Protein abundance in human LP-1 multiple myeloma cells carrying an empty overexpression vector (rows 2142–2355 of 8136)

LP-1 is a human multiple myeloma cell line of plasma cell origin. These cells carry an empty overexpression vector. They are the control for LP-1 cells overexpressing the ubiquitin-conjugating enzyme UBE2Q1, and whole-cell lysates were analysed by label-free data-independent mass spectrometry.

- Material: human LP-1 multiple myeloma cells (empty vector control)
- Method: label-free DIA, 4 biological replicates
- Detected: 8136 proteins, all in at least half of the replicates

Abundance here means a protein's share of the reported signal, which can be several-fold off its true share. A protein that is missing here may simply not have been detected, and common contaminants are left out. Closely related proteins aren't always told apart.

SMAP1 (Stromal membrane-associated protein 1): 58 ppm; GMDS (GDP-mannose 4,6 dehydratase): 58 ppm; NSMCE4A (Non-structural maintenance of chromosomes element 4 homolog A): 58 ppm; CAB39L (Calcium-binding protein 39-like): 58 ppm; FRK (Tyrosine-protein kinase FRK): 58 ppm; POLR2I (DNA-directed RNA polymerase II subunit RPB9): 58 ppm; PPM1A (Protein phosphatase 1A): 58 ppm; MAGED2 (Melanoma-associated antigen D2): 58 ppm; IDI1 (Isopentenyl-diphosphate Delta-isomerase 1): 58 ppm; PBXIP1 (Pre-B-cell leukemia transcription factor-interacting protein 1): 58 ppm; ZCCHC8 (Zinc finger CCHC domain-containing protein 8): 58 ppm; SHMT1 (Serine hydroxymethyltransferase, cytosolic): 58 ppm; DNTTIP2 (Deoxynucleotidyltransferase terminal-interacting protein 2): 58 ppm; GPD2 (Glycerol-3-phosphate dehydrogenase, mitochondrial): 58 ppm; CHMP4A (Charged multivesicular body protein 4a): 58 ppm; PDCD2L (Programmed cell death protein 2-like): 58 ppm; ZC3H4 (Zinc finger CCCH domain-containing protein 4): 58 ppm; GID8 (Glucose-induced degradation protein 8 homolog): 57 ppm; BCL7C (B-cell CLL/lymphoma 7 protein family member C): 57 ppm; PDLIM5 (PDZ and LIM domain protein 5): 57 ppm; GABPA (GA-binding protein alpha chain): 57 ppm; LANCL1 (Glutathione S-transferase LANCL1): 57 ppm; POLR2C (DNA-directed RNA polymerase II subunit RPB3): 57 ppm; TRIP10 (Cdc42-interacting protein 4): 57 ppm; HSPBP1 (Hsp70-binding protein 1): 57 ppm; POLR1E (DNA-directed RNA polymerase I subunit RPA49): 57 ppm; YTHDC1 (YTH domain-containing protein 1): 57 ppm; ARHGAP30 (Rho GTPase-activating protein 30): 57 ppm.
IWS1 (Protein IWS1 homolog): 57 ppm; PDXDC1 (Pyridoxal-dependent decarboxylase domain-containing protein 1): 57 ppm; MSH2 (DNA mismatch repair protein Msh2): 57 ppm; GIGYF2 (GRB10-interacting GYF protein 2): 57 ppm; MTOR (Serine/threonine-protein kinase mTOR): 57 ppm; EPS15L1 (Epidermal growth factor receptor substrate 15-like 1): 57 ppm; SH3GLB1 (Endophilin-B1): 57 ppm; NUBP2 (Cytosolic Fe-S cluster assembly factor NUBP2): 57 ppm; FRYL (Protein furry homolog-like): 57 ppm; SNX12 (Sorting nexin-12): 57 ppm; NOL6 (Nucleolar protein 6): 57 ppm; PDF (Peptide deformylase, mitochondrial): 57 ppm; STK10 (Serine/threonine-protein kinase 10): 57 ppm; MRGBP (MRG/MORF4L-binding protein): 57 ppm; MMUT (Methylmalonyl-CoA mutase, mitochondrial): 57 ppm; ITGAV (Integrin alpha-V): 57 ppm; DDX41 (Probable ATP-dependent RNA helicase DDX41): 57 ppm; THOP1 (Thimet oligopeptidase): 57 ppm; RSU1 (Ras suppressor protein 1): 57 ppm; UBE2O ((E3-independent) E2 ubiquitin-conjugating enzyme): 57 ppm; PPP4R2 (Serine/threonine-protein phosphatase 4 regulatory subunit 2): 57 ppm; OTUD6B (Deubiquitinase OTUD6B): 56 ppm; POLDIP2 (Polymerase delta-interacting protein 2): 56 ppm; ARF6 (ADP-ribosylation factor 6): 56 ppm; PAK1IP1 (p21-activated protein kinase-interacting protein 1): 56 ppm; PDHX (Pyruvate dehydrogenase protein X component, mitochondrial): 56 ppm; KRI1 (Protein KRI1 homolog): 56 ppm; SMARCD1 (SWI/SNF-related matrix-associated actin-dependent regulator of chromatin subfamily D member 1): 56 ppm.
PPIL3 (Peptidyl-prolyl cis-trans isomerase-like 3): 56 ppm; PNKP (Bifunctional polynucleotide phosphatase/kinase): 56 ppm; TSG101 (Tumor susceptibility gene 101 protein): 56 ppm; MTA1 (Metastasis-associated protein MTA1): 56 ppm; DHX8 (ATP-dependent RNA helicase DHX8): 56 ppm; PPWD1 (Peptidylprolyl isomerase domain and WD repeat-containing protein 1): 56 ppm; LSG1 (Large subunit GTPase 1 homolog): 56 ppm; AATF (Protein AATF): 56 ppm; MAPK14 (Mitogen-activated protein kinase 14): 56 ppm; DOK3 (Docking protein 3): 56 ppm; DCAF1 (DDB1- and CUL4-associated factor 1): 56 ppm; LAD1 (Ladinin-1): 56 ppm; COPS6 (COP9 signalosome complex subunit 6): 56 ppm; KGD4 (Alpha-ketoglutarate dehydrogenase component 4): 56 ppm; LSM5 (U6 snRNA-associated Sm-like protein LSm5): 56 ppm; ACOT1 (Acyl-coenzyme A thioesterase 1): 56 ppm; SUGP2 (SURP and G-patch domain-containing protein 2): 56 ppm; CMBL (Carboxymethylenebutenolidase homolog): 56 ppm; NOM1 (Nucleolar MIF4G domain-containing protein 1): 56 ppm; PICALM (Phosphatidylinositol-binding clathrin assembly protein): 56 ppm; UBA6 (Ubiquitin-like modifier-activating enzyme 6): 56 ppm; MKI67 (Proliferation marker protein Ki-67): 56 ppm; ANXA1 (Annexin A1): 56 ppm; NIPSNAP2 (Protein NipSnap homolog 2): 56 ppm; STAU2 (Double-stranded RNA-binding protein Staufen homolog 2): 55 ppm; MYO18A (Unconventional myosin-XVIIIa): 55 ppm; CTH (Cystathionine gamma-lyase): 55 ppm; MRPL15 (Large ribosomal subunit protein uL15m): 55 ppm.
ZYX (Zyxin): 55 ppm; THOC5 (THO complex subunit 5): 55 ppm; UBE2C (Ubiquitin-conjugating enzyme E2 C): 55 ppm; NOC4L (Nucleolar complex protein 4 homolog): 55 ppm; MRPL21 (Large ribosomal subunit protein bL21m): 55 ppm; TRMT2A (tRNA (uracil-5-)-methyltransferase homolog A): 55 ppm; AAK1 (AP2-associated protein kinase 1): 55 ppm; PTRH2 (Peptidyl-tRNA hydrolase 2, mitochondrial): 55 ppm; HMGN1 (Non-histone chromosomal protein HMG-14): 55 ppm; COPS5 (COP9 signalosome complex subunit 5): 55 ppm; FAM50A (Protein FAM50A): 55 ppm; CDC73 (Parafibromin): 55 ppm; UQCC2 (Ubiquinol-cytochrome c reductase complex assembly factor 2): 55 ppm; SRP54 (Signal recognition particle subunit SRP54): 55 ppm; CPE (Carboxypeptidase E): 55 ppm; DENR (Density-regulated protein): 55 ppm; ANAPC2 (Anaphase-promoting complex subunit 2): 55 ppm; QKI (KH domain-containing RNA-binding protein QKI): 55 ppm; JMJD6 (Bifunctional arginine demethylase and lysyl-hydroxylase JMJD6): 55 ppm; BUD13 (BUD13 homolog): 55 ppm; THOC7 (THO complex subunit 7): 55 ppm; ANKRD11 (Ankyrin repeat domain-containing protein 11): 55 ppm; RBM42 (RNA-binding protein 42): 55 ppm; IFIT3 (Interferon-induced protein with tetratricopeptide repeats 3): 55 ppm; POLR1B (DNA-directed RNA polymerase I subunit RPA2): 55 ppm; TM9SF2 (Transmembrane 9 superfamily member 2): 55 ppm; DHCR7 (7-dehydrocholesterol reductase): 55 ppm; PPFIA1 (Liprin-alpha-1): 55 ppm.
CIT (Citron Rho-interacting kinase): 55 ppm; SNX6 (Sorting nexin-6): 54 ppm; IDH3G (Isocitrate dehydrogenase [NAD] subunit gamma, mitochondrial): 54 ppm; ABCD3 (ATP-binding cassette sub-family D member 3): 54 ppm; NELFB (Negative elongation factor B): 54 ppm; MRPS16 (Small ribosomal subunit protein bS16m): 54 ppm; ATP13A1 (Endoplasmic reticulum transmembrane helix translocase): 54 ppm; DGCR8 (Microprocessor complex subunit DGCR8): 54 ppm; MGST1 (Microsomal glutathione S-transferase 1): 54 ppm; PLRG1 (Pleiotropic regulator 1): 54 ppm; MMS19 (MMS19 nucleotide excision repair protein homolog): 54 ppm; VAPB (Vesicle-associated membrane protein-associated protein B/C): 54 ppm; SCYL1 (N-terminal kinase-like protein): 54 ppm; NSD2 (Histone-lysine N-methyltransferase NSD2): 54 ppm; GSTA5 (Glutathione S-transferase A5): 54 ppm; SDHAF2 (Succinate dehydrogenase assembly factor 2, mitochondrial): 54 ppm; LIMS1 (LIM and senescent cell antigen-like-containing domain protein 1): 54 ppm; MRPL24 (Large ribosomal subunit protein uL24m): 54 ppm; LTV1 (Protein LTV1 homolog): 54 ppm; ACADSB (Short/branched chain specific acyl-CoA dehydrogenase, mitochondrial): 54 ppm; GMPPB (Mannose-1-phosphate guanylyltransferase catalytic subunit beta): 54 ppm; APOBEC3C (DNA dC->dU-editing enzyme APOBEC-3C): 54 ppm; SEC63 (Translocation protein SEC63 homolog): 54 ppm; PPP6C (Serine/threonine-protein phosphatase 6 catalytic subunit): 54 ppm; CNOT10 (CCR4-NOT transcription complex subunit 10): 54 ppm; TES (Testin): 54 ppm; CRLF3 (Cytokine receptor-like factor 3): 54 ppm; ANAPC7 (Anaphase-promoting complex subunit 7): 54 ppm.
EIF4EBP1 (Eukaryotic translation initiation factor 4E-binding protein 1): 54 ppm; CIAO2B (Cytosolic iron-sulfur assembly component 2B): 54 ppm; STAU1 (Double-stranded RNA-binding protein Staufen homolog 1): 54 ppm; YTHDF3 (YTH domain-containing family protein 3): 54 ppm; RPS6KA1 (Ribosomal protein S6 kinase alpha-1): 54 ppm; ARHGEF6 (Rho guanine nucleotide exchange factor 6): 54 ppm; HTATSF1 (17S U2 SnRNP complex component HTATSF1): 54 ppm; TCAF2 (TRPM8 channel-associated factor 2): 53 ppm; LARS2 (Leucine--tRNA ligase, mitochondrial): 53 ppm; RHOC (Rho-related GTP-binding protein RhoC): 53 ppm; CCNK (Cyclin-K): 53 ppm; MRPS35 (Small ribosomal subunit protein mS35): 53 ppm; WDR33 (pre-mRNA 3' end processing protein WDR33): 53 ppm; GPAA1 (GPI-anchor transamidase component GPAA1): 53 ppm; TXN2 (Thioredoxin, mitochondrial): 53 ppm; BAZ2A (Bromodomain adjacent to zinc finger domain protein 2A): 53 ppm; NIPBL (Nipped-B-like protein): 53 ppm; ANKRD30A (Ankyrin repeat domain-containing protein 30A): 53 ppm; RCN2 (Reticulocalbin-2): 53 ppm; SCARB2 (Lysosome membrane protein 2): 53 ppm; M6PR (Cation-dependent mannose-6-phosphate receptor): 53 ppm; DYNC1LI2 (Cytoplasmic dynein 1 light intermediate chain 2): 53 ppm; PCCA (Propionyl-CoA carboxylase alpha chain, mitochondrial): 53 ppm; TRIM25 (E3 ubiquitin/ISG15 ligase TRIM25): 53 ppm; NELFA (Negative elongation factor A): 53 ppm; SCPEP1 (Retinoid-inducible serine carboxypeptidase): 53 ppm; TIAL1 (Nucleolysin TIAR): 53 ppm; MRPS22 (Small ribosomal subunit protein mS22): 53 ppm.
DNAJC11 (DnaJ homolog subfamily C member 11): 53 ppm; TSN (Translin): 53 ppm; MED25 (Mediator of RNA polymerase II transcription subunit 25): 53 ppm; HSPA13 (Heat shock 70 kDa protein 13): 53 ppm; MRPS9 (Small ribosomal subunit protein uS9m): 52 ppm; BCL7A (B-cell CLL/lymphoma 7 protein family member A): 52 ppm; CLPB (Mitochondrial disaggregase): 52 ppm; NAGK (N-acetyl-D-glucosamine kinase): 52 ppm; PDCD4 (Programmed cell death protein 4): 52 ppm; MEMO1 (Protein MEMO1): 52 ppm; VAV1 (Proto-oncogene vav): 52 ppm; DNAJC9 (DnaJ homolog subfamily C member 9): 52 ppm; STK39 (STE20/SPS1-related proline-alanine-rich protein kinase): 52 ppm; TTC19 (Tetratricopeptide repeat protein 19, mitochondrial): 52 ppm; BABAM2 (BRISC and BRCA1-A complex member 2): 52 ppm; CERS2 (Ceramide synthase 2): 52 ppm; NAB2 (NGFI-A-binding protein 2): 52 ppm; STX7 (Syntaxin-7): 52 ppm; RNF2 (E3 ubiquitin-protein ligase RING2): 52 ppm; PRKD2 (Serine/threonine-protein kinase D2): 52 ppm; ADPGK (ADP-dependent glucokinase): 52 ppm; TFCP2 (Alpha-globin transcription factor CP2): 52 ppm; TM9SF4 (Transmembrane 9 superfamily member 4): 52 ppm; NFKBIB (NF-kappa-B inhibitor beta): 52 ppm; USP22 (Ubiquitin carboxyl-terminal hydrolase 22): 52 ppm; NMU (Neuromedin-U): 52 ppm; BUD31 (Protein BUD31 homolog): 52 ppm; CDK12 (Cyclin-dependent kinase 12): 52 ppm.
PPHLN1 (Periphilin-1): 52 ppm; MOGS (Mannosyl-oligosaccharide glucosidase): 52 ppm; FHOD1 (FH1/FH2 domain-containing protein 1): 52 ppm; CRNKL1 (Crooked neck-like protein 1): 52 ppm; TRADD (Tumor necrosis factor receptor type 1-associated DEATH domain protein): 52 ppm; MRPL37 (Large ribosomal subunit protein mL37): 52 ppm; FERMT2 (Fermitin family homolog 2): 52 ppm; AUH (Methylglutaconyl-CoA hydratase, mitochondrial): 52 ppm; TRMT1L (tRNA (guanine(27)-N(2))-dimethyltransferase): 52 ppm; CHTOP (Chromatin target of PRMT1 protein): 52 ppm; TACO1 (Translational activator of cytochrome c oxidase 1): 51 ppm; NFATC1 (Nuclear factor of activated T-cells, cytoplasmic 1): 51 ppm; LIN7C (Protein lin-7 homolog C): 51 ppm; PRP4K (Serine/threonine-protein kinase PRP4 homolog): 51 ppm; PHF3 (PHD finger protein 3): 51 ppm; SH3GL1 (Endophilin-A2): 51 ppm; LEO1 (RNA polymerase-associated protein LEO1): 51 ppm; FAM136A (Protein FAM136A): 51 ppm.